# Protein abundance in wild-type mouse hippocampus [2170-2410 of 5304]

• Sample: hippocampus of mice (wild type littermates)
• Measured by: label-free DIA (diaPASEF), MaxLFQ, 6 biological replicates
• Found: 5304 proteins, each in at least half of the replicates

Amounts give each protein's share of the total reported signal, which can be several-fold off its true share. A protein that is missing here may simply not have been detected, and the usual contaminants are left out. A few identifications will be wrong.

Bax: 55 ppm; Mtnd4: 55 ppm; Slirp: 55 ppm; Specc1: 55 ppm; Rab30: 55 ppm; Macrod1: 55 ppm; Cd34: 55 ppm; Lta4h: 55 ppm; Pgbd5: 55 ppm; Paip1: 55 ppm.
Ampd3: 55 ppm; Ide: 55 ppm; Pigs: 55 ppm; Igsf11: 55 ppm; Sgsm1: 55 ppm; Nos1: 55 ppm; Rem2: 54 ppm; Gucy1a2: 54 ppm; Tanc2: 54 ppm; Rraga: 54 ppm.
Slitrk5: 54 ppm; Tmem178b: 54 ppm; Mtmr2: 54 ppm; Atl2: 54 ppm; Nt5m: 54 ppm; Pnpt1: 54 ppm; Efnb3: 54 ppm; Robo2: 54 ppm; Myo1d: 54 ppm; Eif3h: 54 ppm.
Ca14: 54 ppm; Tsn: 54 ppm; Tubgcp2: 54 ppm; Jagn1: 54 ppm; Abcg2: 54 ppm; Nln: 54 ppm; Csde1: 54 ppm; Yars2: 54 ppm; Inpp5a: 54 ppm; Lmna: 54 ppm.
Adsl: 54 ppm; Ubfd1: 54 ppm; Guk1: 54 ppm; Dgke: 54 ppm; Relch: 54 ppm; Sh3gl1: 54 ppm; Ppp1r21: 54 ppm; Tfrc: 54 ppm; Efr3a: 54 ppm; Uvrag: 54 ppm.
Epm2aip1: 53 ppm; Fkbp1b: 53 ppm; Slc4a3: 53 ppm; Nell2: 53 ppm; Adk: 53 ppm; Dhcr7: 53 ppm; Mydgf: 53 ppm; Rnpep: 53 ppm; Cul1: 53 ppm; Aldh1a1: 53 ppm.
Znrd2: 53 ppm; S100a6: 53 ppm; Mrpl21: 53 ppm; Chp1: 53 ppm; Plxnb1: 53 ppm; Abce1: 53 ppm; Cyp2d22: 53 ppm; Ccdc6: 53 ppm; Thop1: 53 ppm; Rgs17: 53 ppm.
Slitrk1: 53 ppm; Mrpl38: 53 ppm; Slc9a7: 53 ppm; Tmx1: 53 ppm; Ago2: 53 ppm; Gorasp2: 53 ppm; Slc20a2: 53 ppm; Rab11fip2: 53 ppm; Sgtb: 53 ppm; Hnrnpdl: 53 ppm.
Cacnb2: 53 ppm; Rundc3a: 52 ppm; Chmp2a: 52 ppm; Khdrbs1: 52 ppm; Abcf2: 52 ppm; Eprs1: 52 ppm; Pnkd: 52 ppm; Scrn3: 52 ppm; Mrpl15: 52 ppm; Crip2: 52 ppm.
Sparcl1: 52 ppm; Fmn2: 52 ppm; Cmtm5: 52 ppm; Hmgcs1: 52 ppm; Kcnc1: 52 ppm; Tpm4: 52 ppm; Lman2l: 52 ppm; Prmt8: 52 ppm; Spcs1: 52 ppm; Lonp2: 52 ppm.
Htra2: 52 ppm; Eif4g1: 52 ppm; Acot11: 52 ppm; Scn8a: 52 ppm; Pdpr: 52 ppm; Actr10: 52 ppm; Pon2: 52 ppm; Atxn10: 52 ppm; Cops7a: 52 ppm; Mpdu1: 52 ppm.
Rnf11: 52 ppm; Gss: 52 ppm; Nat14: 52 ppm; Vti1a: 52 ppm; Clip1: 52 ppm; Eif2s2: 52 ppm; Stmn3: 52 ppm; Txndc5: 52 ppm; Exoc5: 52 ppm; Myef2: 52 ppm.
Gfer: 51 ppm; Eif4b: 51 ppm; Vps52: 51 ppm; Gng13: 51 ppm; Pitpnm1: 51 ppm; Asl: 51 ppm; Gpr162: 51 ppm; Coasy: 51 ppm; Fam81a: 51 ppm; Chmp6: 51 ppm.
Tnks1bp1: 51 ppm; Ubr4: 51 ppm; Ktn1: 51 ppm; Pcyt2: 51 ppm; Uba3: 51 ppm; Endog: 51 ppm; Tamm41: 51 ppm; Rbmx: 51 ppm; Cbarp: 51 ppm; Stx8: 51 ppm.
Tnpo2: 51 ppm; Nans: 51 ppm; Prmt5: 51 ppm; Clcn2: 51 ppm; Qrsl1: 51 ppm; Ipo5: 51 ppm; Coro2a: 51 ppm; Acbd6: 51 ppm; Cyp51a1: 51 ppm; Fam163b: 51 ppm.
Drg2: 51 ppm; Psmd2: 51 ppm; Cetn2: 51 ppm; Hmgcl: 51 ppm; Pam16: 51 ppm; Vcl: 50 ppm; Gnal: 50 ppm; Pycr3: 50 ppm; Rab33a: 50 ppm; Tmco1: 50 ppm.
P2ry12: 50 ppm; Ptpn9: 50 ppm; Jph3: 50 ppm; Slc2a13: 50 ppm; Ppp1r1b: 50 ppm; Spryd4: 50 ppm; Ubap2l: 50 ppm; Crtc1: 50 ppm; Stk39: 50 ppm; Elfn1: 50 ppm.
Tesc: 50 ppm; Rabggta: 50 ppm; Mapk9: 50 ppm; Cdc42bpb: 50 ppm; Cyld: 50 ppm; Ppp1r1a: 50 ppm; Flna: 50 ppm; Clic6: 49 ppm; Vars1: 49 ppm; Pcsk2: 49 ppm.
Mcee: 49 ppm; Dnajb4: 49 ppm; Serpinb1a: 49 ppm; Trhde: 49 ppm; Cmtm4: 49 ppm; Slc39a6: 49 ppm; Nmral1: 49 ppm; Gstk1: 49 ppm; Sord: 49 ppm; Lrrc73: 49 ppm.
Arhgap21: 49 ppm; Dgkz: 49 ppm; Pitrm1: 49 ppm; Cldn10: 49 ppm; Svop: 49 ppm; Sirt5: 49 ppm; Emc4: 49 ppm; Acp6: 49 ppm; Tjp1: 49 ppm; Plxnb2: 49 ppm.
Acyp2: 49 ppm; Ppp2r5a: 49 ppm; Purg: 48 ppm; Nrbp1: 48 ppm; Lamtor3: 48 ppm; Gbe1: 48 ppm; Sh3pxd2a: 48 ppm; Emc8: 48 ppm; Gspt1: 48 ppm; Osbpl2: 48 ppm.
Lysmd1: 48 ppm; Isca2: 48 ppm; Nae1: 48 ppm; Plcl2: 48 ppm; Slc12a9: 48 ppm; Folh1: 48 ppm; Ppt1: 48 ppm; Arl2: 48 ppm; Lars2: 48 ppm; Pag1: 48 ppm.
Cox7a2l: 48 ppm; Dad1: 48 ppm; Mrpl58: 48 ppm; Suox: 48 ppm; Cr1l: 48 ppm; Trappc5: 48 ppm; Csnk1g1: 48 ppm; Srgap2: 48 ppm; Rmdn1: 48 ppm; Tm9sf4: 48 ppm.
Rras: 48 ppm; Mrps28: 48 ppm; Araf: 47 ppm; Cfl2: 47 ppm; Maip1: 47 ppm; Pak5: 47 ppm; Iars1: 47 ppm; Htra1: 47 ppm; Echdc1: 47 ppm; Mark4: 47 ppm.
Nme3: 47 ppm.